Ac76E, Adenylate cyclase type 2 in Drosophila melanogaster

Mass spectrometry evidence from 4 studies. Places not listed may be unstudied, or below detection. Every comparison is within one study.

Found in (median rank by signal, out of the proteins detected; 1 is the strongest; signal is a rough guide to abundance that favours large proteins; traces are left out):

• head [rank 1700 of 5800 (2 studies, 820 to 2600)]
• prepupa [rank 2100 of 6900 (1 study)]
• larva [rank 2000 of 5100 (2 studies, 1700 to 2300)]